== Galectin (MGAL_10B050284) in Mytilus galloprovincialis [A0A8B6DBR4] ==

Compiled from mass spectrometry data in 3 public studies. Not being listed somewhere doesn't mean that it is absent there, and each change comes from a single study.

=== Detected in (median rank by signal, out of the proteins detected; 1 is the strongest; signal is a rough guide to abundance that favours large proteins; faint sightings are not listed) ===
hemocytes: no. 510 of 1100 (1 study)
gill: no. 1500 of 3600 (1 study)
oocytes: no. 1600 of 2700 (1 study)